## Proteins captured by pyridoxal probe PL3 in live Staphylococcus aureus USA300 lacking PLP synthesis, compared with DMSO

S. aureus USA300 TnpdxS carries a transposon in pdxS, so it cannot make pyridoxal phosphate (PLP) and must take up pyridoxal. Live cells were fed the pyridoxal analogue PL3 or DMSO for 2 h; once the cell phosphorylates it, the probe occupies the cofactor site of PLP-dependent enzymes. Unlike the alkyne probes in this study, PL3 was attached to biotin by Staudinger ligation with a phosphine. Both probe and control samples went through that workflow before avidin enrichment.

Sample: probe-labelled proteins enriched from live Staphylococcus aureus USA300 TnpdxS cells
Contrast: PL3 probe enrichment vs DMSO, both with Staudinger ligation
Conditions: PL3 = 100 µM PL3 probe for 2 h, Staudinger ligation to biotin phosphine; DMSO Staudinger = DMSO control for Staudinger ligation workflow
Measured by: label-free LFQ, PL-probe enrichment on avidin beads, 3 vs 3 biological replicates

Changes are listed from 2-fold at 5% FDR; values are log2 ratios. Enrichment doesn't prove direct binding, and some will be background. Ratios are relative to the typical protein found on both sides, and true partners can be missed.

Of 1069 proteins compared, 11 were enriched.

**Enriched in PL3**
Gene,Protein name,Log2 ratio
SAUSA300_0458,Orn/Lys/Arg decarboxylase,+3.2
spsB,Signal peptidase I,+2.9
SAUSA300_2209,N-acetyltransferase domain-containing protein,+2.7
sufS,Probable cysteine desulfurase,+2.2
SAUSA300_1082,Pyridoxal phosphate homeostasis protein,+2.0
thrC,Threonine synthase,+1.7
ilvE,Branched-chain-amino-acid aminotransferase,+1.3
chdC,Coproheme decarboxylase,+1.2
SAUSA300_2497,Aminotransferase,+1.2
cysK,Cysteine synthase,+1.1
glyA,Serine hydroxymethyltransferase,+1.1

Most of the enriched proteins are PLP-dependent enzymes. The strongest is an ornithine/lysine/arginine decarboxylase, and others include the cysteine desulfurase SufS, threonine synthase, cysteine synthase, serine hydroxymethyltransferase, IlvE, an aminotransferase and the YggS-type PLP homeostasis protein. Signal peptidase SpsB, coproheme decarboxylase ChdC and an N-acetyltransferase are also captured, although they are not known to use PLP.